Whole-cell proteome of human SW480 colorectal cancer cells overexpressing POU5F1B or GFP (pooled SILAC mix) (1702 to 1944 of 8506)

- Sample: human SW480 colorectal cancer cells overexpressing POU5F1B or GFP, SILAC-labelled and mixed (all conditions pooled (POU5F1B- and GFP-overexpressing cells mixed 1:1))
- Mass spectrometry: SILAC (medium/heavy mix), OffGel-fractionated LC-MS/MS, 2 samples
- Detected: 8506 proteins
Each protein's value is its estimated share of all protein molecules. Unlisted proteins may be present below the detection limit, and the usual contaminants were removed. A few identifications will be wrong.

| Rank | Gene | Protein name | Amount (ppm) |
| --- | --- | --- | --- |
| 1702 | PPP2R5D | Serine/threonine-protein phosphatase 2A 56 kDa regulatory subunit delta isoform | 100 |
| 1703 | TRIM29 | Tripartite motif-containing protein 29 | 100 |
| 1704 | GDI1 | Rab GDP dissociation inhibitor alpha | 100 |
| 1705 | IKBIP | Inhibitor of nuclear factor kappa-B kinase-interacting protein | 100 |
| 1706 | TSC22D1 | TSC22 domain family protein 1 | 100 |
| 1707 | TLE3 | Transducin-like enhancer protein 3 | 100 |
| 1708 | ADRM1 | Proteasomal ubiquitin receptor ADRM1 | 100 |
| 1709 | MRPL43 | Large ribosomal subunit protein mL43 | 100 |
| 1710 | SH3GL1 | Endophilin-A2 | 100 |
| 1711 | RNASEH2B | Ribonuclease H2 subunit B | 100 |
| 1712 | TUBG1/TUBG2 | Tubulin gamma-1 chain | 100 |
| 1713 | ASAH1 | Acid ceramidase | 100 |
| 1714 | EDC4 | Enhancer of mRNA-decapping protein 4 | 100 |
| 1715 | ITGA6 | Integrin alpha-6 | 100 |
| 1716 | SUPT5H | Transcription elongation factor SPT5 | 100 |
| 1717 | AKAP12 | A-kinase anchor protein 12 | 100 |
| 1718 | CMAS | N-acylneuraminate cytidylyltransferase | 100 |
| 1719 | NDUFB9 | NADH dehydrogenase [ubiquinone] 1 beta subcomplex subunit 9 | 100 |
| 1720 | NUP155 | Nuclear pore complex protein Nup155 | 100 |
| 1721 | MOGS | Mannosyl-oligosaccharide glucosidase | 100 |
| 1722 | UBE2G1 | Ubiquitin-conjugating enzyme E2 G1 | 100 |
| 1723 | PGM3 | Phosphoacetylglucosamine mutase | 100 |
| 1724 | TNPO3 | Transportin-3 | 100 |
| 1725 | FKBP11 | Peptidyl-prolyl cis-trans isomerase FKBP11 | 99 |
| 1726 | SPOUT1 | 28S rRNA (uridine-N(3))-methyltransferase | 99 |
| 1727 | TACO1 | Translational activator of cytochrome c oxidase 1 | 99 |
| 1728 | MKI67 | Proliferation marker protein Ki-67 | 99 |
| 1729 | DDX56 | Probable ATP-dependent RNA helicase DDX56 | 99 |
| 1730 | HDAC1 | Histone deacetylase 1 | 99 |
| 1731 | DFFA | DNA fragmentation factor subunit alpha | 99 |
| 1732 | PTPN11 | Tyrosine-protein phosphatase non-receptor type 11 | 99 |
| 1733 | TSR2 | Pre-rRNA-processing protein TSR2 homolog | 99 |
| 1734 | EIF2B3 | Translation initiation factor eIF2B subunit gamma | 99 |
| 1735 | MRPL1 | Large ribosomal subunit protein uL1m | 98 |
| 1736 | RRP1 | Ribosomal RNA processing protein 1 homolog A | 98 |
| 1737 | TSNAX | Translin-associated protein X | 98 |
| 1738 | CKS2 | Cyclin-dependent kinases regulatory subunit 2 | 98 |
| 1739 | FAIM | Fas apoptotic inhibitory molecule 1 | 98 |
| 1740 | DDX52 | Probable ATP-dependent RNA helicase DDX52 | 98 |
| 1741 | PPAT | Amidophosphoribosyltransferase | 98 |
| 1742 | POLDIP3 | Polymerase delta-interacting protein 3 | 98 |
| 1743 | CTSA | Lysosomal protective protein | 98 |
| 1744 | KIF4A | Chromosome-associated kinesin KIF4A | 98 |
| 1745 | SEC23B | Protein transport protein Sec23B | 98 |
| 1746 | DNAJC7 | DnaJ homolog subfamily C member 7 | 97 |
| 1747 | EIF4H | Eukaryotic translation initiation factor 4H | 97 |
| 1748 | CDK4 | Cyclin-dependent kinase 4 | 97 |
| 1749 | MRPL27 | Large ribosomal subunit protein bL27m | 97 |
| 1750 | BYSL | Bystin | 97 |
| 1751 | LZTFL1 | Leucine zipper transcription factor-like protein 1 | 97 |
| 1752 | SPCS3 | Signal peptidase complex subunit 3 | 97 |
| 1753 | FLOT2 | Flotillin-2 | 97 |
| 1754 | PDCD10 | Programmed cell death protein 10 | 97 |
| 1755 | JUP | Junction plakoglobin | 97 |
| 1756 | CLPP | ATP-dependent Clp protease proteolytic subunit, mitochondrial | 97 |
| 1757 | ALG5 | Dolichyl-phosphate beta-glucosyltransferase | 97 |
| 1758 | SSNA1 | Microtubule nucleation factor SSNA1 | 97 |
| 1759 | TRMT6 | tRNA (adenine(58)-N(1))-methyltransferase non-catalytic subunit TRM6 | 97 |
| 1760 | CAB39 | Calcium-binding protein 39 | 96 |
| 1761 | RO60 | RNA-binding protein RO60 | 96 |
| 1762 | TJP1 | Tight junction protein 1 | 96 |
| 1763 | HYPK | Huntingtin-interacting protein K | 96 |
| 1764 | MARCKS | Myristoylated alanine-rich C-kinase substrate | 96 |
| 1765 | LYRM7 | Complex III assembly factor LYRM7 | 96 |
| 1766 | VPS25 | Vacuolar protein-sorting-associated protein 25 | 96 |
| 1767 | MESD | LRP chaperone MESD | 96 |
| 1768 | CARM1 | Histone-arginine methyltransferase CARM1 | 96 |
| 1769 | RAP1GDS1 | Rap1 GTPase-GDP dissociation stimulator 1 | 96 |
| 1770 | TBCB | Tubulin-folding cofactor B | 96 |
| 1771 | SLX9 | Ribosome biogenesis protein SLX9 homolog | 96 |
| 1772 | PPP3CA | Protein phosphatase 3 catalytic subunit alpha | 96 |
| 1773 | MRPS9 | Small ribosomal subunit protein uS9m | 96 |
| 1774 | SULT1A1/SULT1A2 | Sulfotransferase 1A1 | 96 |
| 1775 | PCID2 | PCI domain-containing protein 2 | 96 |
| 1776 | RPAP3 | RNA polymerase II-associated protein 3 | 96 |
| 1777 | IVD | Isovaleryl-CoA dehydrogenase, mitochondrial | 96 |
| 1778 | IST1 | IST1 homolog | 96 |
| 1779 | TRIP13 | Pachytene checkpoint protein 2 homolog | 96 |
| 1780 | SMARCC2 | SWI/SNF complex subunit SMARCC2 | 95 |
| 1781 | PALS2 | Protein PALS2 | 95 |
| 1782 | PTTG1IP | Pituitary tumor-transforming gene 1 protein-interacting protein | 95 |
| 1783 | METAP1 | Methionine aminopeptidase 1 | 95 |
| 1784 | COMMD8 | COMM domain-containing protein 8 | 95 |
| 1785 | GEMIN5 | Gem-associated protein 5 | 95 |
| 1786 | MIX23 | Protein MIX23 | 95 |
| 1787 | CHAC2 | Glutathione-specific gamma-glutamylcyclotransferase 2 | 95 |
| 1788 | SEC31A | Protein transport protein Sec31A | 95 |
| 1789 | ILKAP | Integrin-linked kinase-associated serine/threonine phosphatase 2C | 95 |
| 1790 | SLC16A3 | Monocarboxylate transporter 4 | 94 |
| 1791 | COX17 | Cytochrome c oxidase copper chaperone | 94 |
| 1792 | EXOSC9 | Exosome complex component RRP45 | 94 |
| 1793 | TBL3 | Transducin beta-like protein 3 | 94 |
| 1794 | SUPT6H | Transcription elongation factor SPT6 | 94 |
| 1795 | MACROH2A2 | Core histone macro-H2A.2 | 94 |
| 1796 | BAX | Apoptosis regulator BAX | 94 |
| 1797 | PYCARD | Apoptosis-associated speck-like protein containing a CARD | 94 |
| 1798 | OSBPL3 | Oxysterol-binding protein-related protein 3 | 94 |
| 1799 | MLF2 | Myeloid leukemia factor 2 | 94 |
| 1800 | RBM17 | Splicing factor 45 | 94 |
| 1801 | NT5C2 | Cytosolic purine 5'-nucleotidase | 94 |
| 1802 | YAP1 | Transcriptional coactivator YAP1 | 94 |
| 1803 | STUB1 | E3 ubiquitin-protein ligase CHIP | 94 |
| 1804 | ACSS2 | Acetyl-coenzyme A synthetase, cytoplasmic | 93 |
| 1805 | GNAS | Guanine nucleotide-binding protein G(s) subunit alpha isoforms short | 93 |
| 1806 | MTA2 | Metastasis-associated protein MTA2 | 93 |
| 1807 | ARPP19 | cAMP-regulated phosphoprotein 19 | 93 |
| 1808 | ANLN | Anillin | 93 |
| 1809 | DNAJC9 | DnaJ homolog subfamily C member 9 | 93 |
| 1810 | CALD1 | Caldesmon | 93 |
| 1811 | SRGAP2 | SLIT-ROBO Rho GTPase-activating protein 2 | 93 |
| 1812 | MRPL37 | Large ribosomal subunit protein mL37 | 93 |
| 1813 | HGS | Hepatocyte growth factor-regulated tyrosine kinase substrate | 93 |
| 1814 | IMP4 | U3 small nucleolar ribonucleoprotein protein IMP4 | 93 |
| 1815 | OGT | UDP-N-acetylglucosamine--peptide N-acetylglucosaminyltransferase 110 kDa subunit | 93 |
| 1816 | PRPF4 | U4/U6 small nuclear ribonucleoprotein Prp4 | 92 |
| 1817 | NTPCR | Cancer-related nucleoside-triphosphatase | 92 |
| 1818 | MIEN1 | Migration and invasion enhancer 1 | 92 |
| 1819 | AGFG1 | Arf-GAP domain and FG repeat-containing protein 1 | 92 |
| 1820 | EMC7 | Endoplasmic reticulum membrane protein complex subunit 7 | 92 |
| 1821 | PAPOLA | Poly(A) polymerase alpha | 92 |
| 1822 | GNAI3 | Guanine nucleotide-binding protein G(i) subunit alpha-3 | 92 |
| 1823 | EBNA1BP2 | Probable rRNA-processing protein EBP2 | 92 |
| 1824 | PTGES2 | Prostaglandin E synthase 2 | 91 |
| 1825 | PGM2 | Phosphopentomutase | 91 |
| 1826 | NELFB | Negative elongation factor B | 91 |
| 1827 | TMBIM6 | Bax inhibitor 1 | 91 |
| 1828 | TRIP6 | Thyroid receptor-interacting protein 6 | 91 |
| 1829 | POLR2D | DNA-directed RNA polymerase II subunit RPB4 | 91 |
| 1830 | WBP2 | WW domain-binding protein 2 | 91 |
| 1831 | SNX8 | Sorting nexin-8 | 91 |
| 1832 | NCKAP1 | Nck-associated protein 1 | 91 |
| 1833 | CARHSP1 | Calcium-regulated heat-stable protein 1 | 91 |
| 1834 | PMM2 | Phosphomannomutase 2 | 91 |
| 1835 | ZC3HAV1 | Zinc finger CCCH-type antiviral protein 1 | 91 |
| 1836 | RANBP2 | E3 SUMO-protein ligase RanBP2 | 90 |
| 1837 | BOP1 | Ribosome biogenesis protein BOP1 | 90 |
| 1838 | APPL1 | DCC-interacting protein 13-alpha | 90 |
| 1839 | FAM120A | Constitutive coactivator of PPAR-gamma-like protein 1 | 90 |
| 1840 | HSD17B11 | Estradiol 17-beta-dehydrogenase 11 | 90 |
| 1841 | CLPB | Mitochondrial disaggregase | 90 |
| 1842 | SRA1 | Steroid receptor RNA activator 1 | 90 |
| 1843 | EEFSEC | Selenocysteine-specific elongation factor | 90 |
| 1844 | MRPS27 | Small ribosomal subunit protein mS27 | 90 |
| 1845 | DHX30 | ATP-dependent RNA helicase DHX30 | 90 |
| 1846 | UTP14A | U3 small nucleolar RNA-associated protein 14 homolog A | 90 |
| 1847 | SHPK | Sedoheptulokinase | 90 |
| 1848 | PSMB9 | Proteasome subunit beta type-9 | 90 |
| 1849 | CEBPZ | CCAAT/enhancer-binding protein zeta | 90 |
| 1850 | FXN | Frataxin, mitochondrial | 90 |
| 1851 | GOLGA7 | Golgin subfamily A member 7 | 89 |
| 1852 | PRIM2 | DNA primase large subunit | 89 |
| 1853 | TMED9 | Transmembrane emp24 domain-containing protein 9 | 89 |
| 1854 | UHRF1 | E3 ubiquitin-protein ligase UHRF1 | 89 |
| 1855 | WDR55 | WD repeat-containing protein 55 | 89 |
| 1856 | DNAJC19 | Mitochondrial import inner membrane translocase subunit TIM14 | 89 |
| 1857 | SRPRA | Signal recognition particle receptor subunit alpha | 89 |
| 1858 | STIM1 | Stromal interaction molecule 1 | 89 |
| 1859 | GMDS | GDP-mannose 4,6 dehydratase | 89 |
| 1860 | RPS6KA1 | Ribosomal protein S6 kinase alpha-1 | 89 |
| 1861 | GCSH | Glycine cleavage system H protein, mitochondrial | 89 |
| 1862 | DARS2 | Aspartate--tRNA ligase, mitochondrial | 89 |
| 1863 | EPDR1 | Mammalian ependymin-related protein 1 | 89 |
| 1864 | FIP1L1 | Pre-mRNA 3'-end-processing factor FIP1 | 89 |
| 1865 | MPHOSPH10 | U3 small nucleolar ribonucleoprotein protein MPP10 | 88 |
| 1866 | UBXN7 | UBX domain-containing protein 7 | 88 |
| 1867 | SNX9 | Sorting nexin-9 | 88 |
| 1868 | CPSF2 | Cleavage and polyadenylation specificity factor subunit 2 | 88 |
| 1869 | DCAF7 | DDB1- and CUL4-associated factor 7 | 88 |
| 1870 | APOBEC3G | DNA dC->dU-editing enzyme APOBEC-3G | 88 |
| 1871 | ACADM | Medium-chain specific acyl-CoA dehydrogenase, mitochondrial | 88 |
| 1872 | PIH1D1 | PIH1 domain-containing protein 1 | 88 |
| 1873 | FADD | FAS-associated death domain protein | 88 |
| 1874 | LANCL1 | Glutathione S-transferase LANCL1 | 88 |
| 1875 | SCARB2 | Lysosome membrane protein 2 | 88 |
| 1876 | MBD3 | Methyl-CpG-binding domain protein 3 | 87 |
| 1877 | ZMAT2 | Zinc finger matrin-type protein 2 | 87 |
| 1878 | UTP4 | U3 small nucleolar RNA-associated protein 4 homolog | 87 |
| 1879 | DTD1 | D-aminoacyl-tRNA deacylase 1 | 87 |
| 1880 | FLII | Protein flightless-1 homolog | 87 |
| 1881 | THRAP3 | Thyroid hormone receptor-associated protein 3 | 87 |
| 1882 | NES | Nestin | 87 |
| 1883 | CRIP1 | Cysteine-rich protein 1 | 87 |
| 1884 | TTC9C | Tetratricopeptide repeat protein 9C | 87 |
| 1885 | BRI3BP | BRI3-binding protein | 87 |
| 1886 | CUL3 | Cullin-3 | 87 |
| 1887 | LIMA1 | LIM domain and actin-binding protein 1 | 87 |
| 1888 | SRSF9 | Serine/arginine-rich splicing factor 9 | 87 |
| 1889 | GIPC1 | PDZ domain-containing protein GIPC1 | 87 |
| 1890 | CCDC86 | Coiled-coil domain-containing protein 86 | 87 |
| 1891 | NOMO1/NOMO3 | BOS complex subunit NOMO1 | 87 |
| 1892 | DHFR | Dihydrofolate reductase | 87 |
| 1893 | ARGLU1 | Arginine and glutamate-rich protein 1 | 87 |
| 1894 | MEX3D | RNA-binding protein MEX3D | 87 |
| 1895 | MRPL42 | Large ribosomal subunit protein mL42 | 87 |
| 1896 | CYFIP1 | Cytoplasmic FMR1-interacting protein 1 | 87 |
| 1897 | NSA2 | Ribosome biogenesis protein NSA2 homolog | 86 |
| 1898 | PSAP | Prosaposin | 86 |
| 1899 | GDA | Guanine deaminase | 86 |
| 1900 | CCDC25 | Coiled-coil domain-containing protein 25 | 86 |
| 1901 | DHPS | Deoxyhypusine synthase | 86 |
| 1902 | PPIL3 | Peptidyl-prolyl cis-trans isomerase-like 3 | 86 |
| 1903 | XPO5 | Exportin-5 | 86 |
| 1904 | MRPS11 | Small ribosomal subunit protein uS11m | 86 |
| 1905 | ZW10 | Centromere/kinetochore protein zw10 homolog | 86 |
| 1906 | CDK5RAP3 | CDK5 regulatory subunit-associated protein 3 | 86 |
| 1907 | UQCRH | Cytochrome b-c1 complex subunit 6, mitochondrial | 86 |
| 1908 | GLUL | Glutamine synthetase | 86 |
| 1909 | FKBP10 | Peptidyl-prolyl cis-trans isomerase FKBP10 | 86 |
| 1910 | HEXA | Beta-hexosaminidase subunit alpha | 86 |
| 1911 | ADAR | Double-stranded RNA-specific adenosine deaminase | 85 |
| 1912 | THOC6 | THO complex subunit 6 | 85 |
| 1913 | SCFD1 | Sec1 family domain-containing protein 1 | 85 |
| 1914 | AATF | Protein AATF | 85 |
| 1915 | IDI1 | Isopentenyl-diphosphate Delta-isomerase 1 | 85 |
| 1916 | MRPS15 | Small ribosomal subunit protein uS15m | 85 |
| 1917 | PELO | Protein pelota homolog | 85 |
| 1918 | SNRPE | Small nuclear ribonucleoprotein E | 85 |
| 1919 | TSG101 | Tumor susceptibility gene 101 protein | 85 |
| 1920 | RB1 | Retinoblastoma-associated protein | 85 |
| 1921 | EXOSC5 | Exosome complex component RRP46 | 85 |
| 1922 | PPP6R3 | Serine/threonine-protein phosphatase 6 regulatory subunit 3 | 85 |
| 1923 | WDR36 | WD repeat-containing protein 36 | 85 |
| 1924 | RRP12 | RRP12-like protein | 85 |
| 1925 | DNAJC2 | DnaJ homolog subfamily C member 2 | 85 |
| 1926 | RHOG | Rho-related GTP-binding protein RhoG | 85 |
| 1927 | TXLNG | Gamma-taxilin | 84 |
| 1928 | TP53RK | EKC/KEOPS complex subunit TP53RK | 84 |
| 1929 | PLS1 | Plastin-1 | 84 |
| 1930 | RNF181 | E3 ubiquitin-protein ligase RNF181 | 84 |
| 1931 | FAHD1 | Oxaloacetate tautomerase FAHD1, mitochondrial | 84 |
| 1932 | PSPH | Phosphoserine phosphatase | 84 |
| 1933 | RAD21 | Double-strand-break repair protein rad21 homolog | 84 |
| 1934 | NGDN | Neuroguidin | 83 |
| 1935 | PICALM | Phosphatidylinositol-binding clathrin assembly protein | 83 |
| 1936 | COX6B1 | Cytochrome c oxidase subunit 6B1 | 83 |
| 1937 | MAPK3 | Mitogen-activated protein kinase 3 | 83 |
| 1938 | UCK2 | Uridine-cytidine kinase 2 | 83 |
| 1939 | LBR | Delta(14)-sterol reductase LBR | 83 |
| 1940 | JAGN1 | Protein jagunal homolog 1 | 83 |
| 1941 | PRCP | Lysosomal Pro-X carboxypeptidase | 83 |
| 1942 | GMFB | Glia maturation factor beta | 83 |
| 1943 | EIF2B5 | Translation initiation factor eIF2B subunit epsilon | 83 |
| 1944 | PPP4R2 | Serine/threonine-protein phosphatase 4 regulatory subunit 2 | 83 |